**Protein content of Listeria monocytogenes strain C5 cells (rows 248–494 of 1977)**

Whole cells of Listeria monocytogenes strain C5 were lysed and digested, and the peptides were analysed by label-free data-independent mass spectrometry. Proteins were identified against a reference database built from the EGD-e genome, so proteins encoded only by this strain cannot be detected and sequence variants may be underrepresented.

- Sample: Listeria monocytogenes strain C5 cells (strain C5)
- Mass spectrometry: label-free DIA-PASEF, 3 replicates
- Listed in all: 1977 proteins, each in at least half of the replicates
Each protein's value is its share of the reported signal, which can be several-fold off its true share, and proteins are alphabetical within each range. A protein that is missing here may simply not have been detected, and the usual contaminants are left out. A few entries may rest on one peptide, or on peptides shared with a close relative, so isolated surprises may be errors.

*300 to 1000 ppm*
Gene	Protein name
acpP	Acyl carrier protein
argS	Arginine--tRNA ligase
aroA	3-phosphoshikimate 1-carboxyvinyltransferase
aroC	Chorismate synthase
aroE	Shikimate dehydrogenase (NADP(+))
aspB	Aminotransferase
atpC	ATP synthase epsilon chain
citB	Aconitate hydratase
citZ	Citrate synthase
clpB	Chaperone protein ClpB
clpX	ATP-dependent Clp protease ATP-binding subunit ClpX
cls	Cardiolipin synthase
cmk	Cytidylate kinase
coaBC	Coenzyme A biosynthesis bifunctional protein CoaBC
cpfC	Coproporphyrin III ferrochelatase
cspLA	Cold shock-like protein CspLA
dapB	4-hydroxy-tetrahydrodipicolinate reductase
deoD	Purine nucleoside phosphorylase DeoD-type
dnaJ	Chaperone protein DnaJ
efp	Elongation factor P
egtUBC	Probable ergothioneine transporter EgtUBC
ezrA	Septation ring formation regulator EzrA
fabG	3-oxoacyl-[acyl-carrier-protein] reductase
fabH	Beta-ketoacyl-[acyl-carrier-protein] synthase III
ffh	Signal recognition particle protein
flaA	Flagellin
fruB	Tagatose-6-phosphate kinase
ftsA	Cell division protein FtsA
ftsE	Cell division ATP-binding protein FtsE
ftsY	Signal recognition particle receptor FtsY
gbuA	Quaternary amine transport ATP-binding protein
gbuC	GbuC protein
gcvH	Glycine cleavage system H protein
glnR	GlnR protein
glpD	Glycerol-3-phosphate dehydrogenase
gltX	Glutamate--tRNA ligase
glyA	Serine hydroxymethyltransferase
glyS	Glycine--tRNA ligase beta subunit
gmk	Guanylate kinase
gpsA	Glycerol-3-phosphate dehydrogenase [NAD(P)+]
greA	Transcription elongation factor GreA
grpE	Protein GrpE
hemB	Delta-aminolevulinic acid dehydratase
hfq	RNA-binding protein Hfq
hom	Homoserine dehydrogenase
hslV	ATP-dependent protease subunit HslV
infA	Translation initiation factor IF-1
infB	Translation initiation factor IF-2
inlA	Internalin A
lemA	Listeria epitope LemA
ligA	DNA ligase
lisR	Two-component response regulator
lmo0127	Lmo0127 protein
lmo0134	Lmo0134 protein
lmo0170	Lmo0170 protein
lmo0271	Lmo0271 protein
lmo0272	Lmo0272 protein
lmo0278	Lmo0278 protein
lmo0279	Lmo0279 protein
lmo0287	Transcriptional regulatory protein WalR
lmo0292	Lmo0292 protein
lmo0319	Lmo0319 protein
lmo0322	Lmo0322 protein
lmo0344	Lmo0344 protein
lmo0354	Lmo0354 protein
lmo0356	Lmo0356 protein
lmo0399	Lmo0399 protein
lmo0413	Lmo0413 protein
lmo0443	Regulatory protein MsrR
lmo0515	Lmo0515 protein
lmo0533	UPF0237 protein lmo0533
lmo0534	UPF0210 protein lmo0534
lmo0536	6-phospho-beta-glucosidase
lmo0557	Lmo0557 protein
lmo0560	Glutamate dehydrogenase
lmo0613	Lmo0613 protein
lmo0640	Lmo0640 protein
lmo0641	Probable cadmium-transporting ATPase
lmo0664	Acetyltransferase
lmo0669	Lmo0669 protein
lmo0673	Lmo0673 protein
lmo0706	Lmo0706 protein
lmo0722	Lmo0722 protein
lmo0723	Lmo0723 protein
lmo0729	Lmo0729 protein
lmo0774	Lmo0774 protein
lmo0813	fructokinase
lmo0823	Lmo0823 protein
lmo0848	Lmo0848 protein
lmo0857	Lmo0857 protein
lmo0907	phosphoglycerate mutase (2,3-diphosphoglycerate-dependent)
lmo0913	Aldehyde dehydrogenase
lmo0953	Lmo0953 protein
lmo0956	N-acetylglucosamine-6-phosphate deacetylase
lmo0965	Lmo0965 protein
lmo0970	Enoyl-[acyl-carrier-protein] reductase
lmo0982	Lmo0982 protein
lmo1017	Lmo1017 protein
lmo1077	Lmo1077 protein
lmo1236	Lmo1236 protein
lmo1239	dITP/XTP pyrophosphatase
lmo1254	Alpha,alpha-phosphotrehalase
lmo1255	Lmo1255 protein
lmo1339	Glucokinase
lmo1357	Biotin carboxylase
lmo1372	2-oxoisovalerate dehydrogenase subunit alpha
lmo1373	Lmo1373 protein
lmo1389	Lmo1389 protein
lmo1392	Lmo1392 protein
lmo1393	Lmo1393 protein
lmo1395	Lmo1395 protein
lmo1414	acetyl-CoA C-acetyltransferase
lmo1415	Lmo1415 protein
lmo1423	Lmo1423 protein
lmo1433	Lmo1433 protein
lmo1436	Aspartokinase
lmo1463	Cytidine deaminase
lmo1467	PhoH-like protein
lmo1468	Lmo1468 protein
lmo1489	Lmo1489 protein
lmo1491	Lmo1491 protein
lmo1495	Lmo1495 protein
lmo1602	Lmo1602 protein
lmo1611	Lmo1611 protein
lmo1626	Lmo1626 protein
lmo1637	Lmo1637 protein
lmo1643	Lmo1643 protein
lmo1647	Lmo1647 protein
lmo1666	Peptidoglycan linked protein (LPxTG)
lmo1668	Lmo1668 protein
lmo1683	Lmo1683 protein
lmo1691	dUTP diphosphatase
lmo1699	Lmo1699 protein
lmo1722	Lmo1722 protein
lmo1737	Lmo1737 protein
lmo1738	Lmo1738 protein
lmo1753	Lmo1753 protein
lmo1757	Lmo1757 protein
lmo1815	Lmo1815 protein
lmo1820	Serine/threonine-protein kinase PrkC
lmo1855	Lmo1855 protein
lmo1858	Lmo1858 protein
lmo1863	DegV domain-containing protein lmo1863
lmo1871	Lmo1871 protein
lmo1935	Lmo1935 protein
lmo1966	Lmo1966 protein
lmo1967	Uncharacterized protein Lmo1967
lmo2026	Putative peptidoglycan bound protein (LPXTG motif)
lmo2053	Lmo2053 protein
lmo2079	Lmo2079 protein
lmo2110	Mannose-6-phosphate isomerase
lmo2119	Lmo2119 protein
lmo2154	Ribonucleoside-diphosphate reductase subunit beta
lmo2188	Oligopeptidase F
lmo2193	Lmo2193 protein
lmo2194	Lmo2194 protein
lmo2195	Lmo2195 protein
lmo2199	Lmo2199 protein
lmo2213	Heme-degrading monooxygenase
lmo2223	UPF0342 protein lmo2223
lmo2275	Portein gp28
lmo2291	Major tail shaft protein
lmo2296	Lmo2296 protein
lmo2362	Glutamate/gamma-aminobutyrate antiporter
lmo2370	cysteine-S-conjugate beta-lyase
lmo2371	Putative hemin transport system permease protein HrtB
lmo2372	Putative hemin import ATP-binding protein HrtA
lmo2376	Peptidyl-prolyl cis-trans isomerase
lmo2411	Lmo2411 protein
lmo2415	Lmo2415 protein
lmo2417	Lipoprotein
lmo2426	Lmo2426 protein
lmo2433	Lmo2433 protein
lmo2434	Probable glutamate decarboxylase gamma
lmo2460	Lmo2460 protein
lmo2469	Lmo2469 protein
lmo2487	Lmo2487 protein
lmo2515	Lmo2515 protein
lmo2518	Lmo2518 protein
lmo2574	Lmo2574 protein
lmo2657	Deoxyguanosinetriphosphate triphosphohydrolase-like protein
lmo2663	Lmo2663 protein
lmo2666	Lmo2666 protein
lmo2673	Lmo2673 protein
lmo2690	Lmo2690 protein
lmo2703	Nucleoid-associated protein lmo2703
lmo2792	Lmo2792 protein
luxS	S-ribosylhomocysteine lyase
map	Methionine aminopeptidase
menF	isochorismate synthase
minD	Septum site-determining protein MinD
mltG	Endolytic murein transglycosylase
mnmA	tRNA-specific 2-thiouridylase MnmA
mnmG	tRNA uridine 5-carboxymethylaminomethyl modification enzyme MnmG
mntH	Divalent metal cation transporter MntH
mreC	Cell shape-determining protein MreC
mutL	DNA mismatch repair protein MutL
nadE	NH(3)-dependent NAD(+) synthetase
nagB	Glucosamine-6-phosphate deaminase
namA	NADPH dehydrogenase
nusG	Transcription termination/antitermination protein NusG
panB	3-methyl-2-oxobutanoate hydroxymethyltransferase
parA	Sporulation initiation inhibitor protein Soj
parB	Partition protein ParB homolg
parE	DNA topoisomerase 4 subunit B
pbpA	Penicillin-binding protein 1A
pcrA	ATP-dependent DNA helicase
pdp	Pyrimidine-nucleoside phosphorylase
pdxS	Pyridoxal 5'-phosphate synthase subunit PdxS
pdxT	Pyridoxal 5'-phosphate synthase subunit PdxT
polC	DNA polymerase III PolC-type
prfB	Peptide chain release factor 2
proA	Gamma-glutamyl phosphate reductase
prs2	Putative ribose-phosphate pyrophosphokinase 2
psuG	Pseudouridine-5'-phosphate glycosidase
purB	Adenylosuccinate lyase
purL	Phosphoribosylformylglycinamidine synthase subunit PurL
pyrH	Uridylate kinase
rbfA	Ribosome-binding factor A
ribCF	Bifunctional riboflavin kinase/FMN adenylyltransferase
rnr	Ribonuclease R
rplX	Large ribosomal subunit protein uL24
rpmF2	Large ribosomal subunit protein bL32B
rpmG2	Large ribosomal subunit protein bL33B
rpmJ	Large ribosomal subunit protein bL36
rpsF	Small ribosomal subunit protein bS6
rpsP	Small ribosomal subunit protein bS16
rpsR	Small ribosomal subunit protein bS18
rpsZ	Small ribosomal subunit protein uS14B
rqcP	RQC P-site tRNA stabilizing factor
RsbR	RsbR protein
rsbT	RsbT protein
rsbW	Serine-protein kinase RsbW
rsfS	Ribosomal silencing factor RsfS
rsmG	Ribosomal RNA small subunit methyltransferase G
secE	Protein translocase subunit SecE
sepA	Linear primary-alkylsulfatase
serS	Serine--tRNA ligase
smpB	SsrA-binding protein
thiI	Probable tRNA sulfurtransferase
thyA	Thymidylate synthase
tmk	Thymidylate kinase
topB	DNA topoisomerase 3
trmFO	Methylenetetrahydrofolate--tRNA-(uracil-5-)-methyltransferase TrmFO
trpS	Tryptophan--tRNA ligase
trxA	Thioredoxin
uvrB	UvrABC system protein B